== Homo sapiens BICC1 (Protein bicaudal C homolog 1) ==

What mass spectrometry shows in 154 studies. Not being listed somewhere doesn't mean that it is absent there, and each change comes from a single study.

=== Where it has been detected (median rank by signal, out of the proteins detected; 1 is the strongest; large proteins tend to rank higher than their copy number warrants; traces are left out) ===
mesangial cells; no. 1200 of 6800 (1 study)
kidney tubular epithelial cells; no. 1600 of 9200 (1 study)
renal proximal tubular epithelial cells; no. 1400 of 7500 (1 study)
ovarian clear cell carcinoma cells; no. 1300 of 6100 (1 study)
renal proximal tubular epithelial cells (Homo sapiens with BK polyomavirus); no. 1500 of 7500 (1 study)
foreskin fibroblasts; no. 1700 of 7200 (1 study)
BT-549 cells; no. 1900 of 7500 (1 study)
A549 cells (Homo sapiens with Simian adenovirus Y25 with Severe acute respiratory syndrome coronavirus 2); no. 1700 of 6400 (1 study)
SW1710 cells; no. 1100 of 2500 (1 study)
HFFF-TERT fibroblasts (Homo sapiens with human cytomegalovirus); no. 1700 of 5800 (1 study)
RPTEC/TERT1 cells; no. 1400 of 4000 (1 study)
proximal tubular epithelial cells; no. 1800 of 6400 (1 study)
SNU-423 cells; no. 1900 of 6600 (1 study)
A549-hACE2 cells; no. 1900 of 6700 (1 study)
A549-hACE2 cells (Homo sapiens with Severe acute respiratory syndrome coronavirus 2); no. 2000 of 6700 (1 study)
osteoblasts; no. 2000 of 7100 (1 study)
SK-OV-3 cells; no. 1700 of 4400 (2 studies, 1700 to 1800)
RCC4 cells; no. 2200 of 6300 (1 study)
A549-ACE2 cells; no. 2200 of 6000 (2 studies, 1200 to 3200)
A549-ACE2 cells (Homo sapiens with Severe acute respiratory syndrome coronavirus 2); no. 2200 of 6000 (2 studies, 1400 to 3100)
Hep3B2.1-7 cells; no. 2300 of 6600 (1 study)
HFFF-TERT fibroblasts; no. 2400 of 6900 (2 studies, 2100 to 2700)
synovial fibroblasts; no. 2200 of 6000 (1 study)
A-498 cells; no. 2500 of 7400 (1 study)
SKOV3-IP1 cells; no. 2300 of 6300 (1 study)
MO3.13 cells; no. 1300 of 2000 (1 study)
ACHN cells; no. 1800 of 3400 (1 study)
HFFF-TERT fibroblasts (Homo sapiens with Vaccinia virus); no. 2500 of 6900 (2 studies, 2100 to 2900)
IGROV1 cells; no. 2200 of 5200 (1 study)
podocytes; no. 1700 of 2900 (1 study)
bone marrow mesenchymal stem cells; no. 2700 of 7100 (1 study)
A549 cells (Homo sapiens with Influenza A virus); no. 2700 of 7100 (4 studies, 2500 to 3500)
A549 cells; no. 2700 of 6700 (22 studies, middle half 2100 to 3800)
kidney; no. 2600 of 6400 (1 study)
Hs 578T cells; no. 2400 of 5500 (1 study)
skin fibroblasts; no. 2100 of 4100 (5 studies, 1700 to 3900)
gingival fibroblasts (Homo sapiens with Human alphaherpesvirus 1); no. 2400 of 5200 (1 study)
HUVEC-CS cells; no. 2700 of 5900 (1 study)
D283 Med cells; no. 3400 of 9600 (1 study)
coronary artery smooth muscle cells; no. 2100 of 3600 (2 studies, 1900 to 2400)
dermal fibroblasts; no. 2700 of 5800 (6 studies, 2500 to 3500)
MD55A3 cells; no. 3100 of 7700 (1 study)
JHOC-5 cells; no. 3000 of 6900 (2 studies, 2200 to 3700)
BJ-5ta cells; no. 2900 of 6400 (1 study)
cancer-associated fibroblasts; no. 3000 of 6700 (2 studies, 2800 to 3100)
Calu-3 cells (Homo sapiens with Severe acute respiratory syndrome coronavirus 2); no. 3200 of 7400 (3 studies, 2100 to 3900)
Caco-2 cells; no. 2900 of 6000 (4 studies, 1000 to 3700)
Caki-1 cells; no. 2200 of 3400 (1 study)
HMC3 cells; no. 3400 of 8100 (2 studies, 3300 to 3400)
bone marrow mesenchymal progenitor cells; no. 2200 of 3500 (1 study)
fibroblasts (Homo sapiens with Murine respirovirus); no. 3400 of 7300 (1 study)
fibroblasts; no. 3400 of 7300 (3 studies, 3300 to 4600)
A549 cells (Homo sapiens with Severe acute respiratory syndrome coronavirus 2); no. 2700 of 4500 (3 studies, 2400 to 2800)
hepatic stellate cells; no. 3200 of 6400 (1 study)
A549 cells (Homo sapiens with Influenza B virus); no. 3000 of 5300 (1 study)
Calu-3 cells; no. 3500 of 7400 (2 studies, 3200 to 3900)
bone marrow mesenchymal stromal cells; no. 2900 of 4800 (2 studies, 2500 to 3300)
HK-2 cells (Homo sapiens with Severe acute respiratory syndrome coronavirus 2); no. 2800 of 4300 (1 study)
HFFF-TERT fibroblasts (Homo sapiens with Human betaherpesvirus 5); no. 3300 of 6200 (1 study)
A549-ACE2 cells (Homo sapiens with Severe acute respiratory syndrome-related coronavirus); no. 3200 of 5700 (1 study)
pancreatic tumor; no. 3800 of 8200 (2 studies, 3500 to 4100)
BLM cells; no. 3700 of 7700 (1 study)
NCI-H2030 cells; no. 3800 of 7900 (1 study)
HFFF2 cells; no. 3600 of 6700 (1 study)
A549 cells (Homo sapiens with Human adenovirus C serotype 5); no. 3300 of 5600 (1 study)
CaOV3 cells; no. 3100 of 5000 (1 study)
Caco-2 cells (Homo sapiens with Severe acute respiratory syndrome coronavirus 2); no. 3600 of 6300 (2 studies, 3400 to 3700)
valve interstitial cells; no. 4000 of 7600 (1 study)
pancreatic islets; no. 3200 of 4700 (1 study)
kidney tubules; no. 3300 of 5000 (1 study)
Huh7 cells; no. 4300 of 8200 (5 studies, 4000 to 4800)
MDA-MB-231 cells; no. 3800 of 6400 (5 studies, 2800 to 6600)
synovial membrane; no. 4100 of 7000 (1 study)
osteosarcoma cells; no. 4100 of 7100 (1 study)
MRC-5 cells; no. 3800 of 5900 (1 study)
HFF-1 cells; no. 4200 of 7200 (2 studies, 3000 to 5300)
kidney tubulointerstitium; no. 4100 of 6800 (1 study)
PC-3 cells; no. 3600 of 5200 (1 study)
MRC-5 cells (Homo sapiens with Simian adenovirus Y25 with Severe acute respiratory syndrome coronavirus 2); no. 3900 of 5900 (1 study)
hTERT RPE-1 cells; no. 4600 of 7800 (2 studies, 4400 to 4800)
adrenal gland; no. 4300 of 6300 (1 study)
IMR-90 cells; no. 4700 of 7500 (1 study)
1321N1 cells; no. 5800 of 11000 (1 study)
induced pluripotent stem cells; no. 4900 of 7200 (1 study)
embryonic stem cells; no. 5500 of 9000 (1 study)
1BR3-hTERT cells; no. 5100 of 7400 (1 study)
SH-SY5Y cells; no. 5600 of 8900 (2 studies, 4800 to 6500)
HEK293 Flp-In cells; no. 5500 of 8400 (1 study)
embryoid bodies; no. 5800 of 9000 (1 study)
HEK293 cells; no. 6000 of 9800 (2 studies, 6000 to 6100)
LPS141 cells; no. 5700 of 8200 (1 study)
LS180 cells; no. 6700 of 11000 (1 study)
MDA-MB-468 cells; no. 7000 of 11000 (1 study)
HCT116 cells; no. 7100 of 11000 (1 study)
SK-MEL-28 cells; no. 7500 of 11000 (1 study)

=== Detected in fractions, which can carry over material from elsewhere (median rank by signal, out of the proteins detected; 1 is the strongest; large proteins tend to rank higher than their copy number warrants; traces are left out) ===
fibroblasts, organelles; no. 1500 of 6700 (1 study)
fibroblasts, organelles (Homo sapiens with Murine respirovirus); no. 1600 of 6700 (1 study)
fibroblasts, cytosol; no. 1700 of 6100 (1 study)
fibroblasts, cytosol (Homo sapiens with Murine respirovirus); no. 1700 of 5900 (1 study)
engineered vascular tissue, ECM-enriched extract (guanidine); no. 2100 of 7800 (1 study)

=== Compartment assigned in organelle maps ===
mitochondrion (UniProt gives cytoplasm); NCI-H1975 cells
cytosol; SGBS preadipocytes

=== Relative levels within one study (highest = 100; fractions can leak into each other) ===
kidney cancer cell lines 100, biliary tract cancer cell lines 92, liver cancer cell lines 26, thyroid cancer cells 24, down to haematopoietic and lymphoid cancer cell lines 7
BT-549 cells 100, HCC1187 cells 76, HCC1954 cells 31, HCC1569 cells 29, down to LCC2 cells 16
CAL-51 cells 100, HCC38 cells 71, MDA-MB-157 cells 55, HCC1143 cells 39, down to MCF7 cells 17
BT-549 cells 100, MDA-MB-231 cells 44, MDA-MB-468 cells 25, HCC1937 cells 23, down to HCC2157 cells 17
foreskin fibroblasts 100, induced pluripotent stem cells 16, embryoid bodies 11
foreskin fibroblasts 100, embryonic stem cells 44, embryoid bodies 40
HLE cells 100, HLF cells 97, PH5CH hepatocytes 65, Hep3B cells 37, down to HepG2 cells 1
NCI-H2030 cells 100, BLM cells 99, LPS141 cells 35, SK-MEL-147 cells 26, down to NCI-H1975 cells 15
HLE cells 100, HLF cells 96, PH5CM-LTb1 cells 74, PH5CH-LTm cells 71, down to HepG2 cells 1
SK-OV-3 cells 100, JHOC-5 cells 67, IGROV1 cells 63, CaOV3 cells 49

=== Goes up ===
6 Gy irradiation (48 h) vs untreated, in PBRM1 knockout cells — human 1BR3-hTERT immortalized fibroblasts — 1.5x (n=2)
PRDX6 knockdown vs control siRNA, both with 4 Gy ionizing radiation — human A549 lung carcinoma cells — 1.6x (n=3)
Torin plus CK2 inhibitor vs Torin alone — cultured human cells (FamC set) — 1.5x (n=4)
5 µM FRB44 vs untreated — patient-derived GNS166 glioma stem cells cultured as adherent neural stem cell cultures — 1.5x (n=4)
gefitinib-resistant HCC827/GR vs parental HCC827 — human HCC827 lung adenocarcinoma cells — 5.2x (n=3)
day 1 vs day 0 of neuronal differentiation — H9 human embryonic stem cells differentiating into induced neurons by NGN2 induction — 1.6x (n=2)
day 2 vs day 0 of neuronal differentiation — H9 human embryonic stem cells differentiating into induced neurons by NGN2 induction — 2.2x (n=2)
day 4 vs day 0 of neuronal differentiation — H9 human embryonic stem cells differentiating into induced neurons by NGN2 induction — 1.8x (n=2)
day 6 vs day 0 of neuronal differentiation — H9 human embryonic stem cells differentiating into induced neurons by NGN2 induction — 1.7x (n=2); this study has 2 more such comparisons
palbociclib (7 days) vs DMSO, in serum-containing medium — human MDA-MB-231 breast cancer cells — 1.4x (n=2)
palbociclib (7 days) vs DMSO, serum-free medium for the last 24 h — human MDA-MB-231 breast cancer cells — 1.5x (n=3)
day 59 duct-like organoids vs day 13 pancreatic progenitors — pancreatic cells differentiated in vitro from human embryonic stem cell line HUES8 — 1.5x (n=3)
SW620 vs SW480 cells — human SW620 colorectal adenocarcinoma cells vs human SW480 colorectal adenocarcinoma cells — 1.4x (n=3)
temozolomide for 6 days vs untreated — human U251 glioblastoma cells under continuous temozolomide treatment — 1.7x (n=5)

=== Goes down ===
PR8 wild-type influenza A virus infection vs mock — human A549 cells — 1.8x (n=6)
PR8 virus with NS1 F103/M106 infection vs mock — human A549 cells — 2.2x (n=6)
dexamethasone (1 µM, 48 h) vs untreated — human A549 lung adenocarcinoma cells — 2.1x (n=4)
influenza A virus infection (18 h) vs mock — human A549 cells — 1.7x (n=3)
tubercidin vs DMSO, SARS-CoV infected — human A549-ACE2 cells — 1.6x (n=4)
tubercidin vs DMSO, SARS-CoV-2 infected — human A549-ACE2 cells — 1.7x (n=4)
osteogenic induction for 14 days vs growth medium (day 0), mock control cells — human ASC/TERT1 adipose-derived mesenchymal stem cells carrying an empty vector — 1.6x (n=3)
osteogenic induction for 14 days vs growth medium (day 0), control shRNA cells — human ASC/TERT1 adipose-derived mesenchymal stem cells carrying a control shRNA vector — 1.5x (n=3)
TNFa-mix vs untreated — human Caco-2 cells — 1.7x (n=6)
embryoid bodies vs iPSCs — embryoid bodies differentiated from human hi12 iPSCs vs human hi12 induced pluripotent stem cells — 1.5x (n=3)
embryoid body differentiation vs undifferentiated stem cells — embryoid bodies differentiated from human HS980 embryonic stem cells vs human HS980 embryonic stem cells — 1.4x (n=3)
HSV-1 infection 36 h vs 0 h — human gingival fibroblasts cultured in vitro — 1.9x (n=3)
HSV-1 infection 48 h vs 0 h — human gingival fibroblasts cultured in vitro — 1.9x (n=3)
HSV-1 infection 72 h vs 0 h — human gingival fibroblasts cultured in vitro — 1.7x (n=3)
HCMV infection (48 h) vs mock, in wild-type cells — human HFF-1 foreskin fibroblasts — 3x (n=4)
HCMV infection (72 h) vs mock, in wild-type cells — human HFF-1 foreskin fibroblasts — 3.8x (n=4)
HCMV infection (48 h) vs mock, in ZAP knockout cells — human HFF-1 foreskin fibroblasts — 2.2x (n=4)
HCMV infection (72 h) vs mock, in ZAP knockout cells — human HFF-1 foreskin fibroblasts — quantified only in KO mock 72h (n=4)
MVA infection (8 h) vs mock-infected — human HFFF-TERT telomerase-immortalised foreskin fibroblasts — 1.4x (n=2)
MVA infection (12 h) vs mock-infected — human HFFF-TERT telomerase-immortalised foreskin fibroblasts — 1.7x (n=2)
MVA infection (18 h) vs mock-infected — human HFFF-TERT telomerase-immortalised foreskin fibroblasts — 1.7x (n=2)
MVA infection with cytosine arabinoside (18 h) vs mock-infected — human HFFF-TERT telomerase-immortalised foreskin fibroblasts — 1.6x (n=2)
Torin2 (24 h) vs DMSO — human HMC3 microglial cells — 2.3x (n=3)
NCGC-6782 (1 µM, 24 h) vs DMSO — human HT-1080 cells — 4.4x (n=4)
differentiation day 3 (72 h) vs proliferating myoblasts (day -1) — immortalized human KM155C25 skeletal muscle satellite cells — 1.5x (n=3)
enlarged cells vs contact-inhibited cells, both in palbociclib for 6 days — human RPE1 cells arrested in G1 with palbociclib — 1.4x (n=3)
differentiation for 10 days vs undifferentiated, wild type — human SH-SY5Y neuroblastoma cells — 2.2x (n=3)

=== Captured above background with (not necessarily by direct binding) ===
RNA4.9 sense probe vs antisense probe — lncRNA RAP-MS pull-downs from human foreskin fibroblasts lytically infected with HCMV Toledo — quantified only in RNA4.9 sense (n=2)
Flag-YTHDC1 pull-down vs empty vector pull-down — anti-FLAG pull-downs from human HEK293T cells — quantified only in YTHDC1 WT (n=3)
PRICKLE2 miniTurboID vs miniTurboID alone — streptavidin pull-downs of biotinylated proteins from human HEK293 T-REx cells expressing miniTurboID-V5 — 3.1x (n=5)
Flag-VHL pull-down vs control pull-down — anti-FLAG pull-downs from human RCC4 cells — quantified only in Flag-VHL (n=3)
MX2-TurboID fusion vs TurboID released from MX2 (T2A control), no interferon — streptavidin pull-downs of biotinylated proteins from human U87-MG cells expressing doxycycline-induced MX2 constructs with TurboID — quantified only in MX2 -IFN (n=4)
MX2-TurboID fusion vs TurboID released from MX2 (T2A control), both infected with HSV-1 — streptavidin pull-downs of biotinylated proteins from human U87-MG cells expressing doxycycline-induced MX2 constructs with TurboID — 3.6x (n=4)

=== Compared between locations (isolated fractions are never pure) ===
late vs early endosomes, infected without amphotericin B — Homo sapiens A549 cells — 1.6x lower (n=3)
fibroblasts vs iPSCs — Homo sapiens — 5.6x higher (n=3)
foreskin fibroblasts vs H9 embryonic stem cells — Homo sapiens — 2.2x higher (n=3)
hepatic stellate cells vs hepatocytes — Homo sapiens — quantified only in Stellate cells (n=3)
HepG2 cells vs PH5CH hepatocytes — Homo sapiens — 170x lower (n=3)
HLE cells vs PH5CH hepatocytes — Homo sapiens — 1.5x higher (n=3)
KURAMOCHI vs CAOV3 cells — Homo sapiens — quantified only in CAOV3 (n=6)

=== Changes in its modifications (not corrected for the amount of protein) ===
S26 phosphorylation (Q9H694): DYRK1B-SFB overexpression (doxycycline, 36 h) vs DYRK1B control line — human RPE1 epithelial cells — 1.7x higher (n=2)
S612 phosphorylation (Q9H694): CT45 siRNA vs control siRNA, carboplatin — human 59M ovarian cancer cells — 1.9x lower (n=4)
S612 phosphorylation (Q9H694): DYRK1A(WT)-SFB overexpression vs parental — human RPE-1 retinal pigment epithelial cells — 1.5x higher (n=4)
S612 phosphorylation (Q9H694): kinase-dead DYRK1A(K188R)-SFB vs wild-type DYRK1A-SFB overexpression — human RPE-1 retinal pigment epithelial cells — 1.3x lower (n=4)
S612 phosphorylation (Q9H694): 2 µM rosiglitazone vs solvent control — differentiated human SGBS adipocytes at day 12 — 3x lower (n=4)
S612 phosphorylation (Q9H694): differentiated adipocytes (solvent) vs preadipocytes — differentiated human SGBS adipocytes at day 12 vs human SGBS preadipocytes — 1.8x lower (n=4)
S633 phosphorylation (Q9H694): okadaic acid vs untreated — human retinal pigment epithelial cells — 1.5x higher (n=3)
S633 phosphorylation (Q9H694): DYRK1B-SFB overexpression (doxycycline, 36 h) vs DYRK1B control line — human RPE1 epithelial cells — 1.5x higher (n=2)
S633 phosphorylation (Q9H694): differentiated adipocytes (solvent) vs preadipocytes — differentiated human SGBS adipocytes at day 12 vs human SGBS preadipocytes — quantified only in preadipocytes (n=4)
S637 phosphorylation (Q9H694): monkeypox virus infection (24 h) vs mock — human foreskin fibroblast HFF-1 cells — 1.6x lower (n=5)
S637 phosphorylation (Q9H694): PIM3 overexpression vs control — human liver cancer cells — 1.9x higher (n=3)
S637 phosphorylation (Q9H694): DYRK1B-SFB overexpression (doxycycline, 36 h) vs DYRK1B control line — human RPE1 epithelial cells — 2.1x higher (n=2)
S637 phosphorylation (Q9H694): DYRK1A(WT)-SFB overexpression vs parental — human RPE-1 retinal pigment epithelial cells — 1.5x higher (n=4)
S637 phosphorylation (Q9H694): 10 µM L41 (72 h) vs untreated — human U251 glioblastoma cells — 1.9x lower (n=4)
S679 phosphorylation (Q9H694): okadaic acid vs untreated — human retinal pigment epithelial cells — 1.5x higher (n=3)
S688 phosphorylation (Q9H694): kinase-dead DYRK1A(K188R)-SFB vs wild-type DYRK1A-SFB overexpression — human RPE-1 retinal pigment epithelial cells — 1.4x higher (n=4)
S766 phosphorylation (Q9H694): DYRK1B-SFB overexpression (doxycycline, 36 h) vs DYRK1B control line — human RPE1 epithelial cells — 2.3x higher (n=2)
S766 phosphorylation (Q9H694): DYRK1A(WT)-SFB overexpression vs parental — human RPE-1 retinal pigment epithelial cells — 1.9x higher (n=4)
S766 phosphorylation (Q9H694): kinase-dead DYRK1A(K188R)-SFB vs wild-type DYRK1A-SFB overexpression — human RPE-1 retinal pigment epithelial cells — 2.2x lower (n=4)
S766 phosphorylation (Q9H694): 2 µM rosiglitazone vs solvent control — differentiated human SGBS adipocytes at day 12 — 4.1x lower (n=4)
S803 phosphorylation (Q9H694): DYRK1B-SFB overexpression (doxycycline, 36 h) vs DYRK1B control line — human RPE1 epithelial cells — 1.4x higher (n=2)
S803 phosphorylation (Q9H694): 2 µM rosiglitazone vs solvent control — differentiated human SGBS adipocytes at day 12 — 7x higher (n=4)
S803 phosphorylation (Q9H694): 10 µM ALGERNON (72 h) vs untreated — human U251 glioblastoma cells — 2.4x lower (n=4)
S971 phosphorylation (Q9H694): 10% serum (10 min) vs untreated — human cardiac myocytes (HCM) in culture — 1.5x higher (n=4)
T659 phosphorylation (Q9H694): 10% serum (10 min) vs untreated — human cardiac myocytes (HCM) in culture — 2.8x higher (n=4)